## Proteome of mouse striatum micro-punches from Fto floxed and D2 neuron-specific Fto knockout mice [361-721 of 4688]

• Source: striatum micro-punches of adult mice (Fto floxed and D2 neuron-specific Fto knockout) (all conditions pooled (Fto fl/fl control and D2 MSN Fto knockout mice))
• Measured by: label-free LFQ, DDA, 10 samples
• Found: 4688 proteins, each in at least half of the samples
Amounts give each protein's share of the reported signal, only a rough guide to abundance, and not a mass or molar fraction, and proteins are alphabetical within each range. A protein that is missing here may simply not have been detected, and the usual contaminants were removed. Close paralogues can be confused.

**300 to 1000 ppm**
Aars1 (Alanine--tRNA ligase, cytoplasmic); Acaa2 (3-ketoacyl-CoA thiolase, mitochondrial); Acot7 (Cytosolic acyl coenzyme A thioester hydrolase); Actn4 (Alpha-actinin-4); Actr1a (Alpha-centractin); Actr2 (Actin-related protein 2); Actr3 (Actin-related protein 3); Ahcy (Adenosylhomocysteinase); Ahcyl1 (S-adenosylhomocysteine hydrolase-like protein 1).
Akr1a1 (Aldo-keto reductase family 1 member A1); Alcam (CD166 antigen); Aldh1a1 (Aldehyde dehydrogenase 1A1); Aldh1l1 (Cytosolic 10-formyltetrahydrofolate dehydrogenase); Aldh2 (Aldehyde dehydrogenase, mitochondrial); Aldh6a1 (Methylmalonate-semialdehyde/malonate-semialdehyde dehydrogenase [acylating], mitochondrial); Anxa6 (Annexin A6); Ap3d1 (AP-3 complex subunit delta-1); Arhgap1 (Rho GTPase activating protein 1).
Arpc1a (Actin-related protein 2/3 complex subunit 1A); Arpc2 (Actin-related protein 2/3 complex subunit 2); Arpc3 (Actin-related protein 2/3 complex subunit 3); Arpc4 (Actin-related protein 2/3 complex subunit 4); Asrgl1 (Isoaspartyl peptidase/L-asparaginase); Atl1 (Atlastin-1); Atp2b4 (Plasma membrane calcium-transporting ATPase 4); Atp5if1 (ATPase inhibitor, mitochondrial); Atp5mk (ATP synthase F(0) complex subunit k, mitochondrial).
Atp6v1d (V-type proton ATPase subunit D); Atp6v1g1 (V-type proton ATPase subunit G 1); Atp8a1 (Phospholipid-transporting ATPase IA); Bcan (Brevican core protein); Bcas1 (Breast carcinoma-amplified sequence 1 homolog); Bpnt1 (3'(2'),5'-bisphosphate nucleotidase 1); C2cd2l (Phospholipid transfer protein C2CD2L); Cacna2d1 (Voltage-dependent calcium channel subunit alpha-2/delta-1); Cadm2 (Cell adhesion molecule 2).
Cadm3 (Cell adhesion molecule 3); Calb2 (Calretinin); Calr (Calreticulin); Camk4 (Calcium/calmodulin-dependent protein kinase type IV); Canx (Calnexin); Cap2 (Adenylyl cyclase-associated protein 2); Capza2 (F-actin-capping protein subunit alpha-2); Cct3 (T-complex protein 1 subunit gamma); Cct5 (T-complex protein 1 subunit epsilon).
Cct7 (T-complex protein 1 subunit eta); Cd200 (OX-2 membrane glycoprotein); Cend1 (Cell cycle exit and neuronal differentiation protein 1); Chchd3 (MICOS complex subunit Mic19); Chchd6 (MICOS complex subunit Mic25); Cisd1 (CDGSH iron-sulfur domain-containing protein 1); Clasp2 (CLIP-associating protein 2); Clta (Clathrin light chain A); Cndp2 (Cytosolic non-specific dipeptidase).
Cops4 (COP9 signalosome complex subunit 4); Cplx1 (Complexin-1); Crip2 (Cysteine-rich protein 2); Csrp1 (Cysteine and glycine-rich protein 1); Ctnna2 (Catenin alpha-2); Ctnnb1 (Catenin beta-1); Cttn (Src substrate cortactin); Cyc1 (Cytochrome c1, heme protein, mitochondrial); Cyrib (CYFIP-related Rac1 interactor B).
Dbnl (Drebrin-like protein); Dclk1 (Serine/threonine-protein kinase DCLK1); Dlg1 (Discs large MAGUK scaffold protein 1); Dnajc6 (Auxilin); Dnm2 (Dynamin-2); Dnm3 (Dynamin-3); Dpysl4 (Dihydropyrimidinase-related protein 4); Dstn (Destrin); Dync1li1 (Cytoplasmic dynein 1 light intermediate chain 1).
Dynll2 (Dynein light chain 2, cytoplasmic); Echs1 (Enoyl-CoA hydratase, mitochondrial); Eea1 (Early endosome antigen 1); Eef1a2 (Elongation factor 1-alpha 2); Eef1g (Elongation factor 1-gamma); Efhd2 (EF-hand domain-containing protein D2); Ehd3 (EH domain-containing protein 3); Eif4a1 (Eukaryotic initiation factor 4A-I); Eif4b (Eukaryotic translation initiation factor 4B).
Epb41l2 (Band 4.1-like protein 2); Eps15l1 (Epidermal growth factor receptor substrate 15-like 1); Erc2 (ERC protein 2); Etfb (Electron transfer flavoprotein subunit beta); Flot1 (Flotillin-1); Flot2 (Flotillin-2); Fth1 (Ferritin heavy chain); Fus (RNA-binding protein FUS); Gad2 (Glutamate decarboxylase 2).
Gatd3 (Glutamine amidotransferase-like class 1 domain-containing protein 3, mitochondrial); Gdap1 (Ganglioside-induced differentiation-associated protein 1); Gdi2 (Rab GDP dissociation inhibitor beta); Gls (Glutaminase kidney isoform, mitochondrial); Gmfb (Glia maturation factor beta); Gnai2 (Guanine nucleotide-binding protein G(i) subunit alpha-2); Gnaq (Guanine nucleotide-binding protein G(q) subunit alpha); Gng2 (Guanine nucleotide-binding protein G(I)/G(S)/G(O) subunit gamma-2); Gng7 (Guanine nucleotide-binding protein G(I)/G(S)/G(O) subunit gamma-7).
Gpd1l (Glycerol-3-phosphate dehydrogenase 1-like protein); Gphn (Gephyrin); Gpr158 (Metabotropic glycine receptor); Gprin1 (G protein-regulated inducer of neurite outgrowth 1); Gria2 (Glutamate receptor); H1-4 (Histone H1.4); Hadha (Trifunctional enzyme subunit alpha, mitochondrial); Hint1 (Adenosine 5'-monophosphoramidase HINT1); Hnrnpa1 (Heterogeneous nuclear ribonucleoprotein A1).
Hnrnpd (Heterogeneous nuclear ribonucleoprotein D0); Hnrnph2 (Heterogeneous nuclear ribonucleoprotein H2); Hnrnpm (Heterogeneous nuclear ribonucleoprotein M); Hnrnpu (Heterogeneous nuclear ribonucleoprotein U); Homer1 (Homer protein homolog 1); Hpca (Neuron-specific calcium-binding protein hippocalcin); Hpcal4 (Hippocalcin-like protein 4); Hsd17b10 (3-hydroxyacyl-CoA dehydrogenase type-2); Idh1 (Isocitrate dehydrogenase [NADP] cytoplasmic).
Idh2 (Isocitrate dehydrogenase [NADP], mitochondrial); Idh3g (Isocitrate dehydrogenase [NAD] subunit gamma 1, mitochondrial); Itpr1 (Inositol 1,4,5-trisphosphate-gated calcium channel ITPR1); Itsn1 (Intersectin-1); Khsrp (Far upstream element-binding protein 2); Kiaa1671 (Uncharacterized protein KIAA1671); Kif5c (Kinesin heavy chain isoform 5C); L1cam (Neural cell adhesion molecule L1); Lasp1 (LIM and SH3 domain protein 1).
Lmna (Prelamin-A/C); Lmnb1 (Lamin-B1); Lrpprc (Leucine-rich PPR motif-containing protein, mitochondrial); Lrrc7 (Leucine-rich repeat-containing protein 7); Lsamp (Limbic system-associated membrane protein); Lta4h (Leukotriene A-4 hydrolase); Maob (Amine oxidase [flavin-containing] B); Mapre1 (Microtubule-associated protein RP/EB family member 1); Matr3 (Matrin-3).
Mecp2 (Methyl-CpG-binding protein 2); Mif (Macrophage migration inhibitory factor); Mobp (Myelin-associated oligodendrocyte basic protein); Mtco2 (Cytochrome c oxidase subunit 2); Mtpn (Myotrophin); Myh9 (Myosin-9); Myl6 (Myosin light polypeptide 6); Napa (Alpha-soluble NSF attachment protein); Nbea (Neurobeachin).
Nckap1 (Nck-associated protein 1); Ncl (Nucleolin); Ndufa2 (NADH dehydrogenase [ubiquinone] 1 alpha subcomplex subunit 2); Ndufa4 (Cytochrome c oxidase subunit NDUFA4); Ndufa6 (NADH dehydrogenase [ubiquinone] 1 alpha subcomplex subunit 6); Ndufa7 (NADH dehydrogenase [ubiquinone] 1 alpha subcomplex subunit 7); Ndufa8 (NADH dehydrogenase [ubiquinone] 1 alpha subcomplex subunit 8); Ndufa9 (NADH dehydrogenase [ubiquinone] 1 alpha subcomplex subunit 9, mitochondrial); Ndufb3 (NADH dehydrogenase [ubiquinone] 1 beta subcomplex subunit 3).
Ndufs2 (NADH dehydrogenase [ubiquinone] iron-sulfur protein 2, mitochondrial); Ndufs6 (NADH dehydrogenase [ubiquinone] iron-sulfur protein 6, mitochondrial); Ndufv1 (NADH dehydrogenase [ubiquinone] flavoprotein 1, mitochondrial); Ndufv2 (NADH dehydrogenase [ubiquinone] flavoprotein 2, mitochondrial); Necap1 (Adaptin ear-binding coat-associated protein 1); Nnt (NAD(P) transhydrogenase, mitochondrial); Nrcam (Neuronal cell adhesion molecule); Nrxn1 (Neurexin-1); Ogdhl (2-oxoglutarate dehydrogenase-like, mitochondrial).
Omg (Oligodendrocyte-myelin glycoprotein); Opcml (Opioid binding protein/cell adhesion molecule-like); Otub1 (Ubiquitin thioesterase OTUB1); P4hb (Protein disulfide-isomerase); Pabpc1 (Polyadenylate-binding protein 1); Pak1 (Serine/threonine-protein kinase PAK 1); Pcbp1 (Poly(rC)-binding protein 1); Pcca (Propionyl-CoA carboxylase alpha chain, mitochondrial); Pcmt1 (Protein-L-isoaspartate(D-aspartate) O-methyltransferase).
Pdcd6ip (Programmed cell death 6-interacting protein); Pde10a (cAMP and cAMP-inhibited cGMP 3',5'-cyclic phosphodiesterase 10A); Pdhx (Pyruvate dehydrogenase protein X component, mitochondrial); Pdxp (Chronophin); Pea15 (Astrocytic phosphoprotein PEA-15); Pfn1 (Profilin-1); Pgrmc1 (Membrane-associated progesterone receptor component 1); Phyhip (Phytanoyl-CoA hydroxylase-interacting protein); Phyhipl (Phytanoyl-CoA hydroxylase-interacting protein-like).
Pi4ka (Phosphatidylinositol 4-kinase alpha); Pip4k2b (Phosphatidylinositol 5-phosphate 4-kinase type-2 beta); Pip5k1c (Phosphatidylinositol 4-phosphate 5-kinase type-1 gamma); Pitpna (Phosphatidylinositol transfer protein alpha isoform); Ppfia3 (Liprin-alpha-3); Ppid (Peptidyl-prolyl cis-trans isomerase D); Ppp1cb (Serine/threonine-protein phosphatase PP1-beta catalytic subunit); Ppp1r7 (Protein phosphatase 1 regulatory subunit 7); Ppp1r9a (Neurabin-1).
Ppp1r9b (Neurabin-2); Ppp2r2a (Serine/threonine-protein phosphatase 2A 55 kDa regulatory subunit B alpha isoform); Ppp3cb (Serine/threonine-protein phosphatase 2B catalytic subunit beta isoform); Prdx3 (Thioredoxin-dependent peroxide reductase, mitochondrial); Prkacb (cAMP-dependent protein kinase catalytic subunit beta); Psap (Prosaposin); Psat1 (Phosphoserine aminotransferase); Psd3 (PH and SEC7 domain-containing protein 3); Psma1 (Proteasome subunit alpha type-1).
Psma3 (Proteasome subunit alpha type-3); Ptma (Prothymosin alpha); Ptms (Parathymosin); Pura (Transcriptional activator protein Pur-alpha); Rab10 (Ras-related protein Rab-10); Rab11b/Rab11a (Ras-related protein Rab-11B); Rab14 (Ras-related protein Rab-14); Rab1a (Ras-related protein Rab-1A); Rab2a (Ras-related protein Rab-2A).
Rab7a (Ras-related protein Rab-7a); Ran/Rasl2-9 (GTP-binding nuclear protein Ran); Rap1b (Ras-related protein Rap-1b); Rap1gap (Rap1 GTPase-activating protein 1); Rida (2-iminobutanoate/2-iminopropanoate deaminase); Rock2 (Rho-associated protein kinase 2); Rpl7a (Large ribosomal subunit protein eL8); Rplp2 (Large ribosomal subunit protein P2); Rufy3 (Protein RUFY3).
Scg2 (Secretogranin-2); Scn2a (Sodium channel protein type 2 subunit alpha); Scrn1 (Secernin-1); Sdhb (Succinate dehydrogenase [ubiquinone] iron-sulfur subunit, mitochondrial); Septin8 (Septin-8); Septin9 (Septin-9); Sfpq (Splicing factor, proline- and glutamine-rich); Sgip1 (SH3-containing GRB2-like protein 3-interacting protein 1); Sh3glb2 (Endophilin-B2).
Slc17a7 (Vesicular glutamate transporter 1); Slc2a3 (Solute carrier family 2, facilitated glucose transporter member 3); Slc32a1 (Vesicular inhibitory amino acid transporter); Slc4a4 (Anion exchange protein); Slc6a1 (Sodium- and chloride-dependent GABA transporter 1); Slc8a2 (Sodium/calcium exchanger 2); Sptb (Spectrin beta chain, erythrocytic); Srr (Serine racemase); St13 (Hsc70-interacting protein).
Stmn1 (Stathmin); Sv2b (Synaptic vesicle glycoprotein 2B); Syngr3 (Synaptogyrin-3); Tceal3 (Transcription elongation factor A protein-like 3); Tmod2 (Tropomodulin-2); Tomm22 (Mitochondrial import receptor subunit TOM22 homolog); Tppp3 (Tubulin polymerization-promoting protein family member 3); Ube2v1 (Ubiquitin-conjugating enzyme E2 variant 1); Uqcrb (Cytochrome b-c1 complex subunit 7).
Vapa (Vesicle-associated membrane protein-associated protein A); Vapb (Vesicle-associated membrane protein-associated protein B); Vat1l (Synaptic vesicle membrane protein VAT-1 homolog-like); Vcl (Vinculin); Vps35 (Vacuolar protein sorting-associated protein 35); Wdr7 (WD repeat-containing protein 7).

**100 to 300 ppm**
Abi1 (Abl interactor 1); Ablim2 (Actin-binding LIM protein 2); Acsbg1 (Long-chain-fatty-acid--CoA ligase ACSBG1); Add3 (Gamma-adducin); Aldh9a1 (4-trimethylaminobutyraldehyde dehydrogenase); Ankrd63 (Ankyrin repeat domain-containing protein 63); Anxa5 (Annexin A5); App (Amyloid-beta precursor protein); Ass1 (Argininosuccinate synthase); Atic (Bifunctional purine biosynthesis protein ATIC); Camk2d (Calcium/calmodulin-dependent protein kinase type II subunit delta).
Cd47 (Leukocyte surface antigen CD47); Cdk5 (Cyclin-dependent kinase 5); Ckap5 (Cytoskeleton-associated protein 5); Clip1 (CAP-Gly domain-containing linker protein 1); Cnrip1 (CB1 cannabinoid receptor-interacting protein 1); Cox6b1 (Cytochrome c oxidase subunit 6B1); Cpne5 (Copine-5); Ctnnd2 (Catenin delta-2); Ctsd (Cathepsin D); Dars1 (Aspartate--tRNA ligase, cytoplasmic); Ddc (Aromatic-L-amino-acid decarboxylase).
Ddx5 (Probable ATP-dependent RNA helicase DDX5); Dlg3 (Disks large homolog 3); Dst (Dystonin); Eif4h (Eukaryotic translation initiation factor 4H); Epn1 (Epsin-1); Eprs1 (Bifunctional glutamate/proline--tRNA ligase); Esd (S-formylglutathione hydrolase); Fabp5 (Fatty acid-binding protein 5); Fis1 (Mitochondrial fission 1 protein); Gfap (Glial fibrillary acidic protein); Gja1 (Gap junction alpha-1 protein).
Glod4 (Glyoxalase domain-containing protein 4); Gnai1 (Guanine nucleotide-binding protein G(i) subunit alpha-1); Gng3 (Guanine nucleotide-binding protein G(I)/G(S)/G(O) subunit gamma-3); Gpd1 (Glycerol-3-phosphate dehydrogenase [NAD(+)], cytoplasmic); Gripap1 (GRIP1-associated protein 1); H1-3 (Histone H1.3); Hadhb (Trifunctional enzyme subunit beta, mitochondrial); Hagh (Hydroxyacylglutathione hydrolase, mitochondrial); Hmgb1 (High mobility group protein B1); Hnrnpr (Heterogeneous nuclear ribonucleoprotein Q); Hp1bp3 (Heterochromatin protein 1-binding protein 3).
Hprt1 (Hypoxanthine-guanine phosphoribosyltransferase); Hspa2 (Heat shock-related 70 kDa protein 2); Hyou1 (Hypoxia up-regulated protein 1); Kgd4 (Alpha-ketoglutarate dehydrogenase component 4); Lap3 (Cytosol aminopeptidase); Lin7a (Protein lin-7 homolog A); Lmnb2 (Lamin-B2); Lonp1 (Lon protease homolog, mitochondrial); Mag (Myelin-associated glycoprotein); Mal2 (Protein MAL2); Mapk3 (Mitogen-activated protein kinase 3).
Mapre2 (Microtubule-associated protein RP/EB family member 2); Mink1 (Misshapen-like kinase 1); Mtch2 (Mitochondrial carrier homolog 2); Myo18a (Unconventional myosin-XVIIIa); Ncam2 (Neural cell adhesion molecule 2); Ndrg1 (Protein NDRG1); Ndrg4 (Protein NDRG4); Ndufa12 (NADH dehydrogenase [ubiquinone] 1 alpha subcomplex subunit 12); Ndufb10 (NADH dehydrogenase [ubiquinone] 1 beta subcomplex subunit 10); Ndufb8 (NADH dehydrogenase [ubiquinone] 1 beta subcomplex subunit 8, mitochondrial); Ndufs4 (NADH dehydrogenase [ubiquinone] iron-sulfur protein 4, mitochondrial).
Necab2 (N-terminal EF-hand calcium-binding protein 2); Nipsnap1 (Protein NipSnap homolog 1); Nono (Non-POU domain-containing octamer-binding protein); Npm1 (Nucleophosmin); Ntm (Neurotrimin); Nudc (Nuclear migration protein nudC); Ogt (UDP-N-acetylglucosamine--peptide N-acetylglucosaminyltransferase 110 kDa subunit); Pacs1 (Phosphofurin acidic cluster sorting protein 1); Pals2 (Protein PALS2); Pcdh1 (Protocadherin 1); Penk (Proenkephalin-A).
Ppa1 (Inorganic pyrophosphatase); Ppp2r5d (Serine/threonine-protein phosphatase 2A 56 kDa regulatory subunit); Prkce (Protein kinase C epsilon type); Prrt2 (Proline-rich transmembrane protein 2); Psip1 (PC4 and SFRS1-interacting protein); Psma5 (Proteasome subunit alpha type-5); Psma7 (Proteasome subunit alpha type-7); Psmb5 (Proteasome subunit beta type-5); Psmd11 (26S proteasome non-ATPase regulatory subunit 11); Psmd2 (26S proteasome non-ATPase regulatory subunit 2); Rab3gap2 (Rab3 GTPase-activating protein non-catalytic subunit).
Rala (Ras-related protein Ral-A); Rap2b (Ras-related protein Rap-2b); Rpl23a (Large ribosomal subunit protein uL23); Rpl4 (Large ribosomal subunit protein uL4); Rps12 (Small ribosomal subunit protein eS12); Rps3 (Small ribosomal subunit protein uS3); Rpsa (Small ribosomal subunit protein uS2); Rtcb (RNA-splicing ligase RtcB homolog); Sfn (14-3-3 protein sigma); Slc12a2 (Solute carrier family 12 member 2); Slc6a17 (Sodium-dependent neutral amino acid transporter SLC6A17).
Snx2 (Sorting nexin-2); Spr (Sepiapterin reductase); Sptbn4 (Spectrin beta chain); Strap (Serine-threonine kinase receptor-associated protein); Strn (Striatin); Stum (Protein stum homolog); Sv2c (Synaptic vesicle glycoprotein 2C); Tceal5 (Transcription elongation factor A protein-like 5); Trim28 (Transcription intermediary factor 1-beta); Ubqln2 (Ubiquilin-2); Uso1 (General vesicular transport factor p115).
Usp9x (Ubiquitin carboxyl-terminal hydrolase 9X); Vat1 (Synaptic vesicle membrane protein VAT-1 homolog).